Title: Gallus gallus ABR, Active breakpoint cluster region-related protein

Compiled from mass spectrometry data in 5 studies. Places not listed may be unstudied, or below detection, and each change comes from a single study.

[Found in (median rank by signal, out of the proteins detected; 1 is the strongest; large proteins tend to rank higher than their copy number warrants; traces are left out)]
  brain [rank 1200 of 6300 (1 study)]
  bursa of Fabricius (Gallus gallus with Reticuloendotheliosis virus) [rank 1700 of 5600 (1 study)]
  midbrain [rank 2400 of 5800 (1 study)]
  embryonic fibroblasts [rank 1500 of 2300 (1 study)]
  chondrogenic micromass culture [rank 3100 of 5900 (1 study)]